# Depdc5 – GATOR1 complex protein DEPDC5, Mus musculus [P61460]

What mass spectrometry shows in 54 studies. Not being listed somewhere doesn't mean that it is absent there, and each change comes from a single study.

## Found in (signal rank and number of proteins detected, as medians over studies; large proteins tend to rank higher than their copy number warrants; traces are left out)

* Purkinje cells	#1200 of 2600 (1 study)
* blood progenitor cells	#2800 of 8300 (1 study)
* spermatocytes	#3200 of 7000 (1 study)
* midbrain	#2900 of 5100 (1 study)
* embryo head	#3600 of 7400 (1 study)
* CD8+ T cells	#3700 of 7700 (1 study)
* striatum	#3700 of 7200 (4 studies, 2800 to 5100)
* brain	#3800 of 7500 (7 studies, 3400 to 5000)
* thalamus	#4100 of 8800 (1 study)
* spermatogonia	#3800 of 7300 (1 study)
* B cells	#3900 of 7200 (2 studies, 3100 to 4700)
* round spermatids	#3900 of 7000 (1 study)
* dentate gyrus	#3200 of 4700 (1 study)
* cortical neurons	#4100 of 7700 (2 studies, 3000 to 5100)
* hippocampus	#3900 of 6900 (6 studies, 2600 to 4400)
* cerebral cortex	#3800 of 6600 (3 studies, 2600 to 4300)
* prefrontal cortex	#3700 of 6300 (2 studies, 3300 to 4100)
* testis	#4500 of 8600 (3 studies, 2100 to 5200)
* spinal cord	#4100 of 6900 (1 study)
* MH22a cells	#3900 of 6300 (1 study)
* hypothalamus	#4100 of 6000 (1 study)
* N9 microglia	#4200 of 6300 (1 study)
* cortical astrocytes	#4400 of 6500 (1 study)
* podocytes	#4800 of 7400 (1 study)
* dorsal root ganglion	#5600 of 8800 (2 studies, 5100 to 6000)
* primary neurons	#5800 of 9200 (1 study)
* liver	#6700 of 11000 (1 study)
* kidney	#6700 of 11000 (1 study)
* glomeruli	#6800 of 9700 (1 study)

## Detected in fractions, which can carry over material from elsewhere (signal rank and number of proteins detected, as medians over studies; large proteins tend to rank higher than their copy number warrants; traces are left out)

* hippocampus, cytosol	#2100 of 7800 (1 study)
* cerebral cortex, cytosol	#2200 of 8200 (1 study)

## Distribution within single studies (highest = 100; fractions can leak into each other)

* brain 100, liver 50, kidney 49
* fractions of 4T1 cells: 2800 g pellet 100, small extracellular vesicles 73, large extracellular vesicles 17, motile vesicles 15, down to blebbisomes 13

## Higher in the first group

* sorted male germ cells from mouse testis; zygotene vs leptotene spermatocytes: 1.6x (n=3)

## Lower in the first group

* primary B cells from mouse lymph nodes; activated vs naive: 3.8x (n=3)
* CD19+ B cells sorted from lymph nodes of adult C57BL/6 mice; LPS and IL-4 (24 h) vs naive: 3.1x (n=3)
* B cells purified from lymph nodes of adult C57BL/6 mice; anti-CD40 (40 h) vs naive: 2.8x (n=3)
* B cells purified from lymph nodes of adult C57BL/6 mice; anti-CD40 + IL-4 (40 h) vs naive: 2.1x (n=3)
* B cells purified from lymph nodes of adult C57BL/6 mice; anti-IgM + anti-CD40 (40 h) vs naive: 6.9x (n=3)
* B cells purified from lymph nodes of adult C57BL/6 mice; anti-IgM + anti-CD40 + IL-4 (40 h) vs naive: 5.2x (n=3)
* B cells purified from lymph nodes of adult C57BL/6 mice; anti-IgM + IL-4 (40 h) vs naive: 2.8x (n=3)
* primary CD4+ T cells from mice transduced with an empty vector; CD3/CD28 activation for 48 h vs non-stimulated, empty vector: 1.7x (n=4)
* peptidisc membrane protein library from liver of mice; high-fat diet with ethanol in drinking water vs untreated: 2x (n=3)
* sciatic nerve of 4-week-old male mice; spared nerve injury vs sham surgery, 14 days after: 1.7x (n=6)
* sorted male germ cells from mouse testis; early pachytene vs zygotene spermatocytes: 1.5x (n=3)

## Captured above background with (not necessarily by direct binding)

* anti-HA pull-downs from immortalized mouse embryonic fibroblasts; LysoTag lysosome IP vs mock IP, VPS35 D620N: 14x (n=6)

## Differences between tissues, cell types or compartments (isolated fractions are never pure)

* extracellular vesicles from mouse 4T1 breast cancer cells; MoVes vs small EVs: 4.3x lower (n=3)
* Mus musculus; kidney vs brain: 2.1x lower (n=2)
* Mus musculus; liver vs brain: 2x lower (n=2)
* Mus musculus membranes; lung vs liver: 4.1x lower (n=3)

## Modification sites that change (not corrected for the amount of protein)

* S1032 phosphorylation (P61460): mouse 3T3-L1 adipocytes differentiated in culture; insulin (100 nM, 10 min) vs no insulin, in control cells: 3.4x lower (n=6)
* S1043 phosphorylation (P61460): mouse 3T3-L1 adipocytes differentiated in culture; insulin (100 nM, 10 min) vs no insulin, in control cells: 4.5x lower (n=6)
* S1043 phosphorylation (P61460): mouse 3T3-L1 adipocytes differentiated in culture; insulin (100 nM, 10 min) vs no insulin, in TNF-treated cells: 2.8x lower (n=4)
* S1518 phosphorylation (P61460): mouse 3T3-L1 adipocytes differentiated in culture; chronic insulin vs untreated, both insulin-stimulated: 3.7x lower (n=4)
* S1518 phosphorylation (P61460): mouse 3T3-L1 adipocytes differentiated in culture; TNF vs untreated, both insulin-stimulated: 1.5x lower (n=4)
* S1518 phosphorylation (P61460): mouse 3T3-L1 adipocytes differentiated in culture; dexamethasone vs untreated, both unstimulated: 2.5x lower (n=4)
* S1518 phosphorylation (P61460): mouse 3T3-L1 adipocytes differentiated in culture; TNF vs untreated, both unstimulated: 2.1x lower (n=4)
* S496 phosphorylation (P61460): mouse 3T3-L1 adipocytes differentiated in culture; TNF vs untreated, both insulin-stimulated: 3.5x lower (n=4)
* S496 phosphorylation (P61460): mouse Ba/F3 pro-B cells expressing JAK2; ruxolitinib and EPO vs EPO alone, wild-type JAK2: 2.6x higher (n=4)
* S496 phosphorylation (P61460): mouse embryonic stem cells (E14TG2a) differentiated towards epiblast-like cells; 24 h of epiblast-like cell induction vs untreated: 3.3x higher (n=4)
* S497 phosphorylation (P61460): mouse 3T3-L1 adipocytes differentiated in culture; dexamethasone vs untreated, both insulin-stimulated: 3x higher (n=4)
* S502 phosphorylation (P61460): mouse 3T3-L1 adipocytes differentiated in culture; TNF vs untreated, both unstimulated: 3.7x lower (n=4)
* S503 phosphorylation (P61460): mouse Ba/F3 pro-B cells expressing JAK2; ruxolitinib and EPO vs EPO alone, wild-type JAK2: 2.3x higher (n=4)
* S505 phosphorylation (P61460): mouse 3T3-L1 adipocytes differentiated in culture; TNF vs untreated, both unstimulated: 3.9x lower (n=4)
* S525 phosphorylation (P61460): mouse 3T3-L1 adipocytes differentiated in culture; insulin (100 nM, 10 min) vs no insulin, in dexamethasone-treated cells: 2.5x higher (n=4)
* S525 phosphorylation (P61460): Erk1-knockout, Erk2-null mouse embryonic stem cells expressing analogue-sensitive Erk2 Q103A and inducible cRAF-ErT2; 4OHT induction of cRAF-ErT2 (2 h) vs non-induced, both with DMSO: 1.3x lower (n=3)
* S525 phosphorylation (P61460): hippocampus of adult male C57BL/6N mice; pilocarpine-induced status epilepticus vs mock treatment, both 4 h after, diazepam given to both: 1.5x higher (n=4)
* S579 phosphorylation (P61460): 3T3-L1 adipocytes differentiated in culture from fibroblasts; insulin stimulation vs no insulin, both untreated: 2x higher (n=4)
* S579 phosphorylation (P61460): mouse 3T3-L1 adipocytes differentiated in culture; insulin (100 nM, 10 min) vs no insulin, in control cells: 1.9x higher (n=6)
* S579 phosphorylation (P61460): mouse 3T3-L1 adipocytes differentiated in culture; insulin (100 nM, 10 min) vs no insulin, in TNF-treated cells: 2.2x higher (n=4)
* S579 phosphorylation (P61460): mouse 3T3-L1 adipocytes differentiated in culture; insulin (100 nM, 10 min) vs no insulin, in MPQ-treated cells: 1.8x higher (n=4)
* S579 phosphorylation (P61460): mouse 3T3-L1 adipocytes differentiated in culture; insulin (100 nM, 10 min) vs no insulin, in antimycin A-treated cells: 2.2x higher (n=4); this study has 4 more such comparisons
* S579 phosphorylation (P61460): ULK1/ULK2 double knockout mouse embryonic fibroblasts; HBSS starvation (1 h) vs fed DMEM, in ULK1-re-expressing cells: 3.9x lower (n=5)
* S579 and/or S582 phosphorylation (P61460): mouse Ba/F3 pro-B cells expressing JAK2; JAK2 V617F vs wild-type JAK2, both untreated: 2.3x lower (n=4)
* S582 phosphorylation (P61460): 3T3-L1 adipocytes differentiated in culture from fibroblasts; insulin stimulation vs no insulin, both untreated: 2x higher (n=4)